Arabidopsis thaliana Col-0 shoot metabolites under combined mild drought and nitrogen deficiency

Col-0 plants were grown either well watered with 5 mM nitrate, or under a combined stress of reduced soil water and reduced nitrogen. In the combined stress, less solution was given at 1.5 mM nitrate, so the total nitrate supplied was about as low as in the single nitrogen-deficiency treatment. Shoot metabolites were measured by gas chromatography-mass spectrometry after derivatization.

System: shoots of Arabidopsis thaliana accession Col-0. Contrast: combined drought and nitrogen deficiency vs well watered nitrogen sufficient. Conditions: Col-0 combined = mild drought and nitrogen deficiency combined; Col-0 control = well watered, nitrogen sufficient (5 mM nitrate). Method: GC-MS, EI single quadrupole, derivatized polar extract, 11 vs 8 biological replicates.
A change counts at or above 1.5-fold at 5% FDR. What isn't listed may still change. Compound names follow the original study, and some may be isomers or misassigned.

Of 100 compounds tested, 19 were higher and 9 lower in “Col-0 combined” than in “Col-0 control”.

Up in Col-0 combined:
- Raffinose: 3.7×, 11/11 agree
- Galactinol: 3.5×, 11/11 agree
- Fumaric acid: 3×, 11/11 agree
- Glucose: 2.7×, 11/11 agree
- Fructose: 2.6×, 11/11 agree
- myo-Inositol: 2.4×, 11/11 agree
- Nicotinic acid: 2.2×, 11/11 agree
- Histidine: 1.9×, 10/11 agree
- Maleic acid: 1.8×, 10/11 agree
- Mannose: 1.8×, 11/11 agree
- Erythronic acid: 1.8×, 11/11 agree
- scyllo-Inositol: 1.8×, 10/11 agree
- Succinic acid: 1.7×, 11/11 agree
- Glycerophosphoglycerol: 1.7×, 10/11 agree
- Glycerol 3-phosphate: 1.7×, 10/11 agree
- Citramalic acid: 1.6×, 11/11 agree
- Serine: 1.5×, 11/11 agree
- Threonic acid: 1.5×, 9/11 agree
- Indole-3-acetonitrile: 1.5×, 11/11 agree

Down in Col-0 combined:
- Glycine: 3.4×, 11/11 agree
- Phosphoric acid: 3.2×, 11/11 agree
- Arginine: 2.1×, 11/11 agree
- Ferulic acid: 2×, 9/11 agree
- Glucose 6-phosphate: 2×, 10/11 agree
- Sulfite: 1.9×, 11/11 agree
- Asparagine: 1.9×, 11/11 agree
- Homoserine: 1.6×, 11/11 agree
- Aminoadipic acid: 1.6×, 10/11 agree

Raffinose and galactinol lead the increases, together with fumarate, glucose, fructose and myo-inositol. Glycine, arginine and asparagine are lower, as are phosphate and glucose 6-phosphate. The pattern resembles nitrogen deficiency more than drought alone.